## Liver proteome of high-fat-diet-fed mice treated with a mitochondrial transcription inhibitor versus vehicle (1 to 218 of 437)

Male C57BL/6N mice were made obese on a high-fat diet for eight weeks. While continuing the diet, they were treated orally for four weeks with vehicle or 30 mg/kg of an inhibitor of mitochondrial transcription (IMT), and whole liver was compared. IMT inhibits the mitochondrial RNA polymerase POLRMT, limiting production of mtDNA-encoded respiratory-chain subunits and mitoribosomal RNAs.

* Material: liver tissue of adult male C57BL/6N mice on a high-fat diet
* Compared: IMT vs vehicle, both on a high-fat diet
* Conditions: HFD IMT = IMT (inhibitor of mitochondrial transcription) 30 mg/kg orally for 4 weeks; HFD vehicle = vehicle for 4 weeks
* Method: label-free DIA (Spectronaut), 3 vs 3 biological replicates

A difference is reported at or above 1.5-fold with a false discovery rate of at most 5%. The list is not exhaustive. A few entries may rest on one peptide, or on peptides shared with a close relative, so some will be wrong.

Of 4340 proteins compared, 291 were higher and 146 lower in “HFD IMT” than in “HFD vehicle”.

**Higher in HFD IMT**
* Gpat3; 5.1-fold, 3/3 agree
* Apcs; 3.9-fold, 3/3 agree
* Sqle; 3.9-fold, 3/3 agree
* Fdft1; 3.5-fold, 3/3 agree
* 2310061I04Rik; 3.4-fold, 3/3 agree
* Sqor; 3.4-fold, 3/3 agree
* Cyp4a14; 3.3-fold, 3/3 agree
* Cox15; 3.3-fold, 3/3 agree
* Hars2; 3.2-fold, 3/3 agree
* Polrmt; 3.2-fold, 3/3 agree
* Acot2; 3.1-fold, 3/3 agree
* Acot3; 3.1-fold, 3/3 agree
* Cyp4a10; 3-fold, 3/3 agree
* Oat; 3-fold, 3/3 agree
* Sirt4; 3-fold, 3/3 agree
* Pisd; 3-fold, 3/3 agree
* Cox18; 2.8-fold, 3/3 agree
* Crls1; 2.7-fold, 3/3 agree
* Spryd4; 2.7-fold, 3/3 agree
* Fmc1; 2.6-fold, 3/3 agree
* Acot1; 2.6-fold, 3/3 agree
* Uqcc5; 2.6-fold, 3/3 agree
* Idi1; 2.5-fold, 3/3 agree
* Etfrf1; 2.5-fold, 3/3 agree
* Uncharacterized protein C15orf61 homolog (Q0VG49); 2.5-fold, 3/3 agree
* Afg3l1; 2.4-fold, 3/3 agree
* Sdhaf2; 2.3-fold, 3/3 agree
* Mmab; 2.3-fold, 3/3 agree
* Cyp4f13; 2.3-fold, 3/3 agree
* Gm4952; 2.3-fold, 3/3 agree
* Surf1; 2.2-fold, 3/3 agree
* Tmem160; 2.2-fold, 3/3 agree
* Fam210b; 2.2-fold, 3/3 agree
* Ndufaf4; 2.2-fold, 3/3 agree
* Letmd1; 2.2-fold, 3/3 agree
* Spg7; 2.2-fold, 3/3 agree
* C1qbp; 2.2-fold, 3/3 agree
* Ncbp2as2; 2.1-fold, 3/3 agree
* Mtfmt; 2.1-fold, 3/3 agree
* Mars2; 2.1-fold, 3/3 agree
* Ech1; 2.1-fold, 3/3 agree
* Ehhadh; 2.1-fold, 3/3 agree
* TCAIM; 2.1-fold, 3/3 agree
* Mcu; 2.1-fold, 3/3 agree
* Hibadh; 2.1-fold, 3/3 agree
* Abcb7; 2.1-fold, 3/3 agree
* Tsfm; 2.1-fold, 3/3 agree
* Cyp51a1; 2.1-fold, 3/3 agree
* Decr1; 2.1-fold, 3/3 agree
* Bola3; 2.1-fold, 3/3 agree
* Crat; 2.1-fold, 3/3 agree
* Mlycd; 2.1-fold, 3/3 agree
* Bcs1l; 2.1-fold, 3/3 agree
* Chchd5; 2-fold, 3/3 agree
* Mpc2; 2-fold, 3/3 agree
* Pam16; 2-fold, 3/3 agree
* Aadat; 2-fold, 3/3 agree
* Hsdl2; 2-fold, 3/3 agree
* Acss3; 2-fold, 3/3 agree
* Slc25a10; 2-fold, 3/3 agree
* Cyp4a12a; 2-fold, 3/3 agree
* Adhfe1; 2-fold, 3/3 agree
* Bco2; 2-fold, 3/3 agree
* Slc30a9; 2-fold, 3/3 agree
* Eci1; 2-fold, 3/3 agree
* Acsl6; 2-fold, 3/3 agree
* Gatc; 1.9-fold, 3/3 agree
* Abhd11; 1.9-fold, 3/3 agree
* Lyrm2; 1.9-fold, 3/3 agree
* Dnajc19; 1.9-fold, 3/3 agree
* Ca5a; 1.9-fold, 3/3 agree
* Ndufaf3; 1.9-fold, 3/3 agree
* Sdhc; 1.9-fold, 3/3 agree
* Nudt8; 1.9-fold, 3/3 agree
* Cyp8b1; 1.9-fold, 3/3 agree
* Acsm1; 1.9-fold, 3/3 agree
* Ldhd; 1.9-fold, 3/3 agree
* Sdr39u1; 1.9-fold, 3/3 agree
* Acot4; 1.9-fold, 3/3 agree
* Fam210a; 1.9-fold, 3/3 agree
* Etfa; 1.9-fold, 3/3 agree
* Acadl; 1.9-fold, 3/3 agree
* Hadh; 1.9-fold, 3/3 agree
* Rmnd1; 1.9-fold, 3/3 agree
* Mtx2; 1.8-fold, 3/3 agree
* Slc25a20; 1.8-fold, 3/3 agree
* Slc43a1; 1.8-fold, 3/3 agree
* Coa7; 1.8-fold, 3/3 agree
* Suox; 1.8-fold, 3/3 agree
* Cars2; 1.8-fold, 3/3 agree
* Aldh3a2; 1.8-fold, 3/3 agree
* Msmo1; 1.8-fold, 3/3 agree
* Tmem256; 1.8-fold, 3/3 agree
* Dhodh; 1.8-fold, 3/3 agree
* Bckdk; 1.8-fold, 3/3 agree
* Adck1; 1.8-fold, 3/3 agree
* Acadm; 1.8-fold, 3/3 agree
* Apoc4; 1.8-fold, 3/3 agree
* Sirt3; 1.8-fold, 3/3 agree
* Iba57; 1.8-fold, 3/3 agree
* Timm9; 1.8-fold, 3/3 agree
* Nars2; 1.8-fold, 3/3 agree
* Acsl1; 1.8-fold, 3/3 agree
* Nnt; 1.8-fold, 3/3 agree
* Sdhd; 1.8-fold, 3/3 agree
* Bckdhb; 1.8-fold, 3/3 agree
* Mgst3; 1.8-fold, 3/3 agree
* Idh2; 1.8-fold, 3/3 agree

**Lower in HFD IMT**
* Mrps14; 16-fold, 2/2 agree
* Chchd1; 10-fold, 2/2 agree
* Uqcc3; 9.4-fold, 3/3 agree
* Mrps11; 9.1-fold, 3/3 agree
* Mrps18c; 8.3-fold, 2/2 agree
* Mrpl2; 7.7-fold, 2/2 agree
* Mrpl27; 6.9-fold, 3/3 agree
* Mrps21; 6.4-fold, 2/2 agree
* Mrpl32; 6.3-fold, 3/3 agree
* Mrps33; 6.1-fold, 3/3 agree
* Mrpl34; 6-fold, 3/3 agree
* Mrpl41; 5.7-fold, 3/3 agree
* Mrpl44; 5.6-fold, 3/3 agree
* Mrpl1; 5.6-fold, 3/3 agree
* Mrpl40; 5.5-fold, 3/3 agree
* Mrps30; 5.5-fold, 3/3 agree
* Mrpl43; 5.3-fold, 3/3 agree
* Ndufa1; 5.3-fold, 3/3 agree
* Mrpl3; 5.2-fold, 3/3 agree
* Mrpl21; 5.2-fold, 3/3 agree
* Mrpl22; 5-fold, 3/3 agree
* Mrps2; 4.9-fold, 3/3 agree
* Mrpl18; 4.9-fold, 3/3 agree
* Gadd45gip1; 4.9-fold, 3/3 agree
* Mtco2; 4.8-fold, 3/3 agree
* Cox6b1; 4.7-fold, 3/3 agree
* Mrpl4; 4.7-fold, 3/3 agree
* Mrps35; 4.6-fold, 3/3 agree
* Mrps7; 4.6-fold, 3/3 agree
* Cox5b; 4.6-fold, 3/3 agree
* Mrpl49; 4.4-fold, 3/3 agree
* Cox6a1; 4.4-fold, 3/3 agree
* Mrpl45; 4.4-fold, 3/3 agree
* Mrps23; 4.4-fold, 3/3 agree
* Mtco1; 4.4-fold, 3/3 agree
* Mrps9; 4.3-fold, 3/3 agree
* Mrpl54; 4.2-fold, 2/2 agree
* Mrpl50; 4.2-fold, 3/3 agree
* Mrpl39; 4.1-fold, 3/3 agree
* Mrpl38; 4.1-fold, 3/3 agree
* Mrpl33; 4-fold, 3/3 agree
* Cox6c; 4-fold, 3/3 agree
* Ndufb8; 4-fold, 3/3 agree
* Mrps5; 3.9-fold, 3/3 agree
* Mrps17; 3.9-fold, 3/3 agree
* Dap3; 3.9-fold, 3/3 agree
* Mrps22; 3.8-fold, 3/3 agree
* Ptcd3; 3.8-fold, 3/3 agree
* mt-Co3; 3.8-fold, 3/3 agree
* Mrps26; 3.7-fold, 3/3 agree
* Ndufv3; 3.7-fold, 3/3 agree
* Mrpl19; 3.7-fold, 3/3 agree
* Mrps6; 3.6-fold, 3/3 agree
* Mrpl46; 3.6-fold, 3/3 agree
* Cox7c; 3.6-fold, 3/3 agree
* Slirp; 3.5-fold, 3/3 agree
* Mrpl11; 3.5-fold, 3/3 agree
* Ndufs5; 3.4-fold, 3/3 agree
* Cox7a2; 3.4-fold, 3/3 agree
* Lrpprc; 3.4-fold, 3/3 agree
* Mrps15; 3.4-fold, 3/3 agree
* Ndufc2; 3.4-fold, 3/3 agree
* Mrps16; 3.4-fold, 3/3 agree
* Ndufb7; 3.3-fold, 3/3 agree
* Ndufs4; 3.2-fold, 3/3 agree
* Mrps25; 3.2-fold, 3/3 agree
* Ndufa7; 3.2-fold, 3/3 agree
* Ndufb9; 3.2-fold, 3/3 agree
* Cox4i1; 3.2-fold, 3/3 agree
* Ndufa12; 3.1-fold, 3/3 agree
* Ndufb6; 3-fold, 3/3 agree
* Mrpl28; 3-fold, 3/3 agree
* Cox5a; 3-fold, 3/3 agree
* Mtnd4; 3-fold, 3/3 agree
* Mrpl48; 3-fold, 3/3 agree
* Mrpl58; 3-fold, 3/3 agree
* Ndufb1; 2.9-fold, 3/3 agree
* Ndufs1; 2.9-fold, 3/3 agree
* Mrpl37; 2.9-fold, 3/3 agree
* Ndufa8; 2.8-fold, 3/3 agree
* Ndufb4; 2.8-fold, 3/3 agree
* Ndufv1; 2.8-fold, 3/3 agree
* Ndufv2; 2.8-fold, 3/3 agree
* Ndufa13; 2.8-fold, 3/3 agree
* Mtnd1; 2.7-fold, 3/3 agree
* mt-Nd3; 2.7-fold, 3/3 agree
* Ndufa6; 2.7-fold, 3/3 agree
* Mrps28; 2.7-fold, 3/3 agree
* Ndufa11; 2.7-fold, 3/3 agree
* Mrpl53; 2.6-fold, 3/3 agree
* Ndufb3; 2.6-fold, 3/3 agree
* Mrps24; 2.6-fold, 3/3 agree
* Mrps18b; 2.6-fold, 3/3 agree
* Parp4; 2.6-fold, 3/3 agree
* Uqcr11; 2.6-fold, 3/3 agree
* Mrpl24; 2.5-fold, 3/3 agree
* Ndufs6; 2.5-fold, 3/3 agree
* Uqcrc2; 2.5-fold, 3/3 agree
* Uqcrb; 2.5-fold, 3/3 agree
* Ndufa2; 2.5-fold, 3/3 agree
* Mrps31; 2.5-fold, 3/3 agree
* Pfkfb1; 2.4-fold, 3/3 agree
* Tfam; 2.4-fold, 3/3 agree
* Ndufa4; 2.4-fold, 3/3 agree
* Ndufb5; 2.4-fold, 3/3 agree
* Cox7a1; 2.3-fold, 3/3 agree
* Ndufa10; 2.2-fold, 3/3 agree
* Mt-Cyb; 2.2-fold, 3/3 agree
* Gstp3; 2.2-fold, 3/3 agree

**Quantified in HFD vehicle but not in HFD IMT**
* Mrpl57; 3/3 replicates

The mitoribosome collapses: mitochondrial ribosomal proteins drop up to about 16-fold, alongside Mtco2, Cox6b1 and complex I subunits. Proteins that rise include POLRMT itself, acyl-CoA thioesterases, Cyp4a10 and Cyp4a14, the electron-transfer flavoprotein dehydrogenase Etfdh, and Etfrf1, a regulator of electron-transfer flavoprotein. Several cholesterol-synthesis enzymes (Sqle, Fdft1, Idi1, Msmo1) also increase.